Title: Detergent-soluble proteins of human aortic smooth muscle cell engineered vascular tissues (rows 1–289 of 8117)

Primary human aortic smooth muscle cells were cast in fibrin hydrogels between flexible posts. There they aligned, contracted the gel and laid down their own extracellular matrix, forming engineered vascular tissues. The tissues were extracted with a Triton X-100/SDS lysis buffer to collect soluble intracellular and extracellular proteins, and the extract was enzymatically deglycosylated before digestion.

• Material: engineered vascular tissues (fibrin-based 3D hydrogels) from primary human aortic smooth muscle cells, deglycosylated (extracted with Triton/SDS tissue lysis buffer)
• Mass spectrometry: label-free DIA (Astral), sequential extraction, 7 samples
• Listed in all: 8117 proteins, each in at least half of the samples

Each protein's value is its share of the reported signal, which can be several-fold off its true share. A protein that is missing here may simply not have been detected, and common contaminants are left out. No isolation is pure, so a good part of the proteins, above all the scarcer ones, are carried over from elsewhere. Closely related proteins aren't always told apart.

• ACTB | 32000 ppm, annotated in: cytoplasm and cytoskeleton
• GAPDH | 30000 ppm, annotated in: cytoplasm and cytosol
• VIM | 15000 ppm, annotated in: cytoplasm and cytoskeleton
• LGALS1 | 11000 ppm, annotated in: secreted and extracellular space
• TUBB4B | 9300 ppm, annotated in: cytoplasm and cytoskeleton
• PKM | 7600 ppm, annotated in: cytoplasm and nucleus
• ANXA2 | 7300 ppm, annotated in: secreted and extracellular space
• PSAP | 6600 ppm, annotated in: lysosome and secreted
• CTSB | 6500 ppm, annotated in: lysosome and melanosome
• EEF1A1 | 6400 ppm, annotated in: cytoplasm and nucleus
• ANXA5 | 6200 ppm
• TUBA1A | 6200 ppm, annotated in: cytoplasm and cytoskeleton
• PFN1 | 6000 ppm, annotated in: cytoplasm and cytoskeleton
• P4HB | 5600 ppm, annotated in: endoplasmic reticulum and melanosome
• HSPA5 | 5500 ppm, annotated in: endoplasmic reticulum and melanosome
• TPI1 | 5500 ppm, annotated in: cytoplasm
• HSPA8 | 5400 ppm, annotated in: cytoplasm and melanosome
• PPIB | 5300 ppm, annotated in: virion and endoplasmic reticulum
• HSP90B1 | 5000 ppm, annotated in: endoplasmic reticulum and sarcoplasmic reticulum lumen
• TUBB3 | 4400 ppm, annotated in: cytoplasm and cytoskeleton
• LDHA | 4300 ppm, annotated in: cytoplasm
• ENO1 | 4300 ppm, annotated in: cytoplasm and cell membrane
• ACTN1 | 4100 ppm, annotated in: cytoplasm and cytoskeleton
• TMSB4 | 4000 ppm, annotated in: cytoplasm and cytoskeleton
• HSP90AB1 | 4000 ppm, annotated in: cytoplasm and melanosome
• VAT1 | 3900 ppm, annotated in: cytoplasm and mitochondrion
• ALDOA | 3800 ppm, annotated in: cytoplasm and myofibril
• PDIA3 | 3700 ppm, annotated in: endoplasmic reticulum and melanosome
• PRDX1 | 3700 ppm, annotated in: cytoplasm and melanosome
• CFL1 | 3700 ppm, annotated in: nucleus and cytoplasm
• RDX | 3500 ppm, annotated in: cell membrane and cytoplasm
• NPM1 | 3400 ppm, annotated in: nucleus and nucleolus
• FTH1 | 3400 ppm, annotated in: cytoplasm and lysosome
• SERPINH1 | 3400 ppm, annotated in: endoplasmic reticulum
• TAGLN2 | 3300 ppm
• FN1 | 3200 ppm, annotated in: secreted and extracellular space
• ANXA1 | 3200 ppm, annotated in: nucleus and cytoplasm
• MIF | 3200 ppm, annotated in: secreted and cytoplasm
• YWHAZ | 3100 ppm, annotated in: cytoplasm and melanosome
• SH3BGRL3 | 3100 ppm, annotated in: cytoplasm and cytosol
• CALR | 3100 ppm, annotated in: endoplasmic reticulum and cytoplasm
• TMSB10 | 3000 ppm, annotated in: cytoplasm and cytoskeleton
• FLNA | 3000 ppm, annotated in: cytoplasm and cell cortex
• HSPA6 | 3000 ppm
• ATP5F1B | 2900 ppm, annotated in: mitochondrion
• CTSD | 2800 ppm, annotated in: lysosome and melanosome
• TXNDC5 | 2800 ppm, annotated in: endoplasmic reticulum
• TGFBI | 2700 ppm, annotated in: secreted and extracellular space
• GSTO1 | 2700 ppm, annotated in: cytoplasm and cytosol
• MDH2 | 2700 ppm, annotated in: mitochondrion
• LMNA | 2600 ppm, annotated in: nucleus and nucleoplasm
• HNRNPA2B1 | 2600 ppm, annotated in: nucleus and nucleoplasm
• EDIL3 | 2500 ppm, annotated in: secreted
• S100A11 | 2500 ppm, annotated in: cytoplasm and nucleus
• PGK1 | 2400 ppm, annotated in: cytoplasm and cytosol
• YWHAB | 2400 ppm, annotated in: cytoplasm and melanosome
• PDIA6 | 2400 ppm, annotated in: endoplasmic reticulum and cell membrane
• CKAP4 | 2300 ppm, annotated in: endoplasmic reticulum and cell membrane
• ATP5F1A | 2300 ppm, annotated in: mitochondrion and cell membrane
• HEXB | 2300 ppm, annotated in: lysosome and cytoplasmic vesicle
• RTN4 | 2300 ppm, annotated in: endoplasmic reticulum and cell membrane
• CLIC1 | 2300 ppm, annotated in: nucleus and cytoplasm
• GPNMB | 2200 ppm, annotated in: cell membrane and melanosome membrane
• VDAC1 | 2200 ppm, annotated in: mitochondrion and cell membrane
• VCAN | 2100 ppm, annotated in: secreted and extracellular space
• NME2 | 2100 ppm, annotated in: cytoplasm and cell projection
• HNRNPA1 | 2100 ppm, annotated in: nucleus and cytoplasm
• ITGB1 | 2100 ppm, annotated in: cell membrane and cell projection
• CANX | 2100 ppm, annotated in: endoplasmic reticulum and mitochondrion
• EEF2 | 2000 ppm, annotated in: cytoplasm and nucleus
• FKBP1A | 2000 ppm, annotated in: cytoplasm and cytosol
• GANAB | 2000 ppm, annotated in: endoplasmic reticulum and Golgi
• TAGLN | 2000 ppm, annotated in: cytoplasm
• MSN | 1900 ppm, annotated in: cell membrane and cytoplasm
• CLTC | 1900 ppm, annotated in: cytoplasmic vesicle membrane and membrane
• MYL6B | 1900 ppm
• CD44 | 1800 ppm, annotated in: cell membrane and cell projection
• FLNB | 1800 ppm, annotated in: cytoplasm and cell cortex
• TPM4 | 1800 ppm, annotated in: cytoplasm and cytoskeleton
• HNRNPK | 1800 ppm, annotated in: cytoplasm and nucleus
• CYB5R3 | 1700 ppm, annotated in: endoplasmic reticulum and mitochondrion
• H1-2 | 1700 ppm, annotated in: nucleus and chromosome
• HSPD1 | 1700 ppm, annotated in: mitochondrion
• FTL | 1700 ppm, annotated in: cytoplasmic vesicle and autophagosome
• RAB7A | 1700 ppm, annotated in: cytoplasmic vesicle and phagosome membrane
• GNS | 1700 ppm, annotated in: lysosome
• HLA-A | 1600 ppm, annotated in: cell membrane and endoplasmic reticulum
• HSPE1 | 1600 ppm, annotated in: mitochondrion
• KRT7 | 1600 ppm, annotated in: cytoplasm
• HSPB1 | 1600 ppm, annotated in: cytoplasm and nucleus
• AHNAK | 1600 ppm, annotated in: nucleus
• AKR1C1 | 1500 ppm, annotated in: cytoplasm and cytosol
• EIF5A | 1500 ppm, annotated in: cytoplasm and nucleus
• RPLP2 | 1500 ppm
• RPS18 | 1500 ppm, annotated in: cytoplasm
• HSP90AA1 | 1500 ppm, annotated in: nucleus and cytoplasm
• RPS25 | 1500 ppm, annotated in: cytoplasm
• PHB1 | 1400 ppm, annotated in: mitochondrion and nucleus
• GDI2 | 1400 ppm, annotated in: cytoplasm and membrane
• RPL13 | 1400 ppm, annotated in: cytoplasm
• UCHL1 | 1400 ppm, annotated in: cytoplasm and endoplasmic reticulum
• VDAC2 | 1400 ppm, annotated in: mitochondrion and membrane
• VCP | 1400 ppm, annotated in: cytoplasm and cytosol
• CAVIN1 | 1400 ppm, annotated in: membrane and caveola
• DPYSL2 | 1400 ppm, annotated in: cytoplasm and cytosol
• CYCS | 1400 ppm, annotated in: mitochondrion
• ANXA6 | 1400 ppm, annotated in: cytoplasm and melanosome
• MT2A | 1400 ppm
• HNRNPD | 1400 ppm, annotated in: nucleus and cytoplasm
• RPL27A | 1400 ppm, annotated in: cytoplasm
• SERPINE2 | 1400 ppm, annotated in: secreted and extracellular space
• RNH1 | 1400 ppm, annotated in: cytoplasm and nucleus
• HMGA1 | 1400 ppm, annotated in: nucleus and chromosome
• PGAM1 | 1300 ppm
• EEF1D | 1300 ppm, annotated in: nucleus
• TUBB6 | 1300 ppm, annotated in: cytoplasm and cytoskeleton
• RPL4 | 1300 ppm, annotated in: cytoplasm
• NT5E | 1300 ppm, annotated in: cell membrane
• CALU | 1300 ppm, annotated in: endoplasmic reticulum and Golgi
• RACK1 | 1300 ppm, annotated in: cell membrane and cytoplasm
• SOD1 | 1300 ppm, annotated in: cytoplasm and nucleus
• RAP1B | 1300 ppm, annotated in: cell membrane and cytoplasm
• LRRC59 | 1300 ppm, annotated in: microsome membrane and endoplasmic reticulum
• EEF1G | 1300 ppm
• PDIA4 | 1300 ppm, annotated in: endoplasmic reticulum and melanosome
• LGALS3 | 1300 ppm, annotated in: cytoplasm and nucleus
• RPLP0 | 1300 ppm, annotated in: nucleus and cytoplasm
• SCARB2 | 1300 ppm, annotated in: lysosome
• RAN | 1300 ppm, annotated in: nucleus and cytoplasm
• RPS3 | 1300 ppm, annotated in: cytoplasm and nucleus
• NCL | 1300 ppm, annotated in: nucleus and nucleolus
• RPSA | 1300 ppm, annotated in: cell membrane and cytoplasm
• HSPA9 | 1300 ppm, annotated in: mitochondrion and nucleus
• RPL18 | 1300 ppm, annotated in: cytoplasm and cytosol
• ACTN4 | 1200 ppm, annotated in: nucleus and cytoplasm
• BASP1 | 1200 ppm, annotated in: cell membrane and cell projection
• TUBB | 1200 ppm, annotated in: cytoplasm and cytoskeleton
• GNB1 | 1200 ppm
• PABPC1 | 1200 ppm, annotated in: cytoplasm and stress granule
• RRBP1 | 1200 ppm, annotated in: endoplasmic reticulum
• PARK7 | 1200 ppm, annotated in: cell membrane and cytoplasm
• FKBP10 | 1200 ppm, annotated in: endoplasmic reticulum
• UGDH | 1200 ppm
• WDR1 | 1200 ppm, annotated in: cytoplasm and cytoskeleton
• RPS13 | 1200 ppm, annotated in: cytoplasm and nucleus
• HADHA | 1200 ppm, annotated in: mitochondrion
• ANPEP | 1200 ppm, annotated in: cell membrane
• CALD1 | 1200 ppm, annotated in: cytoplasm and cytoskeleton
• PRDX5 | 1200 ppm, annotated in: mitochondrion and cytoplasm
• PCBP1 | 1200 ppm, annotated in: nucleus and cytoplasm
• RHOA | 1200 ppm, annotated in: cell membrane and cytoplasm
• YWHAQ | 1200 ppm, annotated in: cytoplasm
• RPS20 | 1100 ppm, annotated in: cytoplasm
• LAMP1 | 1100 ppm, annotated in: lysosome and endosome membrane
• PLBD2 | 1100 ppm, annotated in: lysosome
• TXN | 1100 ppm, annotated in: nucleus and cytoplasm
• RPL22 | 1100 ppm, annotated in: cytoplasm
• RPS12 | 1100 ppm, annotated in: cytoplasm and nucleus
• CD59 | 1100 ppm, annotated in: cell membrane and secreted
• RPS2 | 1100 ppm, annotated in: cytoplasm and nucleus
• MYL12B/MYL9 | 1100 ppm
• RAB1B | 1100 ppm, annotated in: cytoplasm and membrane
• PCBP2 | 1100 ppm, annotated in: nucleus and cytoplasm
• SLC25A3 | 1100 ppm, annotated in: mitochondrion
• CBR1 | 1100 ppm, annotated in: cytoplasm
• RPL14 | 1100 ppm, annotated in: cytoplasm
• PHB2 | 1100 ppm, annotated in: mitochondrion and cytoplasm
• GLUD1 | 1100 ppm, annotated in: mitochondrion and endoplasmic reticulum
• RPS10 | 1100 ppm, annotated in: cytoplasm and nucleus
• RPS16 | 1100 ppm, annotated in: cytoplasm and nucleus
• RPS9 | 1100 ppm, annotated in: cytoplasm and nucleus
• PGD | 1100 ppm, annotated in: cytoplasm
• ARHGDIA | 1100 ppm, annotated in: cytoplasm
• CAPNS1 | 1100 ppm, annotated in: cytoplasm and cell membrane
• TKT | 1100 ppm
• RPL12 | 1000 ppm, annotated in: cytoplasm
• PRKCSH | 1000 ppm, annotated in: endoplasmic reticulum
• PLS3 | 1000 ppm, annotated in: cytoplasm
• FAP | 1000 ppm, annotated in: cell surface and cell membrane
• COL1A1 | 1000 ppm, annotated in: secreted and extracellular space
• RPL10A | 1000 ppm, annotated in: cytoplasm
• COL6A3 | 1000 ppm, annotated in: secreted and extracellular space
• ARF1 | 1000 ppm, annotated in: Golgi and synapse
• NPC2 | 1000 ppm, annotated in: secreted and endoplasmic reticulum
• MMP14 | 1000 ppm, annotated in: cell membrane and melanosome
• RPS3A | 1000 ppm, annotated in: cytoplasm and nucleus
• RPN1 | 1000 ppm, annotated in: endoplasmic reticulum and melanosome
• ACTR3 | 1000 ppm, annotated in: cytoplasm and cytoskeleton
• FSCN1 | 1000 ppm, annotated in: cytoplasm and cytosol
• PPIA | 1000 ppm, annotated in: cytoplasm and secreted
• TUBA4A | 980 ppm, annotated in: cytoplasm and cytoskeleton
• ATP1A1 | 980 ppm, annotated in: cell membrane and basolateral cell membrane
• IQGAP1 | 980 ppm, annotated in: cell membrane and nucleus
• HSPA1A/HSPA1B | 980 ppm, annotated in: cytoplasm and nucleus
• PRDX3 | 970 ppm, annotated in: mitochondrion and cytoplasm
• TLN1 | 970 ppm, annotated in: cell projection and ruffle membrane
• H1-5 | 970 ppm, annotated in: nucleus and chromosome
• TMED10 | 970 ppm, annotated in: endoplasmic reticulum and Golgi
• ARPC4 | 970 ppm, annotated in: cytoplasm and cytoskeleton
• ATP5MF | 960 ppm, annotated in: mitochondrion
• SYNCRIP | 960 ppm, annotated in: cytoplasm and microsome
• RPS8 | 960 ppm, annotated in: cytoplasm and membrane
• SOD2 | 950 ppm, annotated in: mitochondrion
• CTSZ | 940 ppm, annotated in: lysosome
• GSTP1 | 940 ppm, annotated in: cytoplasm and mitochondrion
• HNRNPU | 940 ppm, annotated in: nucleus and chromosome
• DPP4 | 930 ppm, annotated in: secreted and cell membrane
• CAPZB | 920 ppm, annotated in: cytoplasm and cytoskeleton
• MYDGF | 920 ppm, annotated in: secreted and endoplasmic reticulum
• G6PD | 910 ppm, annotated in: cytoplasm and cytosol
• RPS4X | 910 ppm, annotated in: cytoplasm and nucleus
• VCL | 900 ppm, annotated in: cell membrane and cell junction
• GNAI2 | 900 ppm, annotated in: cytoplasm and cytoskeleton
• UBA1 | 900 ppm, annotated in: cytoplasm and mitochondrion
• MFGE8 | 890 ppm, annotated in: membrane and secreted
• MVP | 880 ppm, annotated in: cytoplasm and nucleus
• DLST | 880 ppm, annotated in: mitochondrion and nucleus
• TALDO1 | 880 ppm, annotated in: nucleus and cytoplasm
• IDH1 | 860 ppm, annotated in: cytoplasm and cytosol
• PRDX6 | 860 ppm, annotated in: cytoplasm and lysosome
• S100A13 | 860 ppm, annotated in: cytoplasm and secreted
• RPS7 | 850 ppm, annotated in: cytoplasm and cytoskeleton
• RPL23 | 850 ppm, annotated in: cytoplasm
• PLOD2 | 830 ppm, annotated in: rough endoplasmic reticulum membrane
• FLNC | 830 ppm, annotated in: cytoplasm and membrane
• DECR1 | 830 ppm, annotated in: mitochondrion
• RPS27A | 820 ppm, annotated in: cytoplasm and nucleus
• TGM2 | 820 ppm, annotated in: cytoplasm and cytosol
• AKR1B1 | 810 ppm, annotated in: cytoplasm
• ERP29 | 810 ppm, annotated in: endoplasmic reticulum and melanosome
• PTGIS | 800 ppm, annotated in: endoplasmic reticulum
• EEF1B2 | 800 ppm
• H2BC12/H2BC5/H2BC4 | 800 ppm, annotated in: nucleus and chromosome
• HK1 | 800 ppm, annotated in: mitochondrion and cytoplasm
• SEC23A | 790 ppm, annotated in: cytoplasmic vesicle and copii-coated vesicle membrane
• PLEC | 790 ppm, annotated in: cytoplasm and cytoskeleton
• FKBP9 | 790 ppm, annotated in: endoplasmic reticulum
• GBA1 | 790 ppm, annotated in: lysosome
• PCYOX1 | 790 ppm, annotated in: lysosome
• RPS14 | 780 ppm, annotated in: cytoplasm and nucleus
• RPL7A | 780 ppm, annotated in: cytoplasm
• RPS19 | 780 ppm, annotated in: cytoplasm and nucleus
• CSTB | 780 ppm, annotated in: cytoplasm and nucleus
• RPS6 | 780 ppm, annotated in: cytoplasm and nucleus
• HSPB6 | 780 ppm, annotated in: cytoplasm and nucleus
• ILF3 | 770 ppm, annotated in: nucleus and nucleolus
• APMAP | 770 ppm, annotated in: membrane
• DSTN | 760 ppm
• H2AC20/H2AJ | 760 ppm, annotated in: nucleus and chromosome
• RPL10 | 760 ppm, annotated in: cytoplasm
• SEC22B | 760 ppm, annotated in: endoplasmic reticulum and Golgi
• TUFM | 750 ppm, annotated in: mitochondrion
• ITGA2 | 750 ppm, annotated in: membrane
• SPTAN1 | 750 ppm, annotated in: cytoplasm and cytoskeleton
• MAP1B | 750 ppm, annotated in: cytoplasm and cytoskeleton
• SND1 | 750 ppm, annotated in: cytoplasm and nucleus
• NAMPT | 740 ppm, annotated in: nucleus and cytoplasm
• NNMT | 740 ppm, annotated in: cytoplasm
• LASP1 | 740 ppm, annotated in: cytoplasm and cell cortex
• LRP1 | 740 ppm, annotated in: cell membrane and membrane
• KCTD12 | 740 ppm, annotated in: presynaptic cell membrane and postsynaptic cell membrane
• RPL15 | 730 ppm, annotated in: cytoplasm
• SPTBN1 | 730 ppm, annotated in: cytoplasm and cytoskeleton
• ACLY | 730 ppm, annotated in: cytoplasm and cytosol
• RPL24 | 730 ppm, annotated in: cytoplasm
• SQOR | 730 ppm, annotated in: mitochondrion
• MT-CO2 | 730 ppm, annotated in: mitochondrion
• PRDX4 | 730 ppm, annotated in: cytoplasm and endoplasmic reticulum
• YWHAE | 720 ppm, annotated in: nucleus and cytoplasm
• DDOST | 710 ppm, annotated in: endoplasmic reticulum
• HMGB1 | 710 ppm, annotated in: nucleus and chromosome
• HNRNPM | 710 ppm, annotated in: nucleus and nucleolus
• CD63 | 710 ppm, annotated in: cell membrane and lysosome
• SNRPD3 | 700 ppm, annotated in: cytoplasm and cytosol
• ARPC3 | 700 ppm, annotated in: cytoplasm and cytoskeleton
• LDHB | 700 ppm, annotated in: cytoplasm and mitochondrion
• RPL28 | 700 ppm, annotated in: cytoplasm
• RPL6 | 700 ppm, annotated in: cytoplasm and cytosol
• ARL8B | 690 ppm, annotated in: late endosome membrane and lysosome
• CNN3 | 690 ppm
• GARS1 | 690 ppm, annotated in: cytoplasm and cell projection
• HNRNPC | 680 ppm, annotated in: nucleus
• SSR4 | 680 ppm, annotated in: endoplasmic reticulum
• RPL7 | 680 ppm, annotated in: cytoplasm
• HNRNPA3 | 680 ppm, annotated in: nucleus
• ANXA4 | 680 ppm, annotated in: zymogen granule membrane
• COX4I1 | 670 ppm, annotated in: mitochondrion
• CCT3 | 670 ppm, annotated in: cytoplasm
• PPP3CB | 670 ppm, annotated in: cytoplasm

The most abundant proteins are cytoskeletal (actin, vimentin, tubulins, profilin, cofilin, filamin A) and glycolytic enzymes, which is typical of a whole-cell soluble extract. ER chaperones involved in collagen folding rank high, including protein disulfide-isomerase, PPIB, BiP and serpin H1. The secreted matrix proteins fibronectin and TGFBI are also readily detected.